**Influenza A (H1N1) at low dose versus mock in human iPSC-derived neurons, 48 hours**

Neurons derived from KOLF2.1J iPSCs by inducible NGN2 expression and matured for 21 days were exposed for two hours to influenza A/PR/8/34 (H1N1) at one virus per ten cells, or to diluent. Both sets of cells were harvested two days later.

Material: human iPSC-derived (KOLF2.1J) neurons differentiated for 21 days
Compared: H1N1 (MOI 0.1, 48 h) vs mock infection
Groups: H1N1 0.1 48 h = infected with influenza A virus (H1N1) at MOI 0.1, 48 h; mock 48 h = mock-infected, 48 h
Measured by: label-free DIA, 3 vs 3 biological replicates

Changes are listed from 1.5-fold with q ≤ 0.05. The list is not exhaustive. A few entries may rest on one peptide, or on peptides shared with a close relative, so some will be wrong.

Of 7928 proteins tested, 3 were higher and none lower in “H1N1 0.1 48 h” than in “mock 48 h”.

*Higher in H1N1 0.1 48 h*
Gene	Description	Fold	Same direction in	q
NP	Nucleoprotein	340-fold	3/3	2e-05
NS	Non-structural protein 1	110-fold	3/3	0.04
M	Matrix protein 1	5-fold	3/3	0.0007

Influenza nucleoprotein, NS1 and matrix protein 1 rise, with nucleoprotein rising several hundredfold.